mqo – malate:quinone-oxidoreductase in Azotobacter vinelandii

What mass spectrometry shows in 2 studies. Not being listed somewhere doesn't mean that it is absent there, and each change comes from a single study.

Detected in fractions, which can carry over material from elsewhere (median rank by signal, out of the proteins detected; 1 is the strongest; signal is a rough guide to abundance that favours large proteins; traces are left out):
  cultured cells, partially purified extract	rank 120 of 1300 (1 study)
  cultured cells, outer membrane	rank 88 of 430 (1 study)
  cultured cells, cytoplasm	rank 120 of 750 (1 study)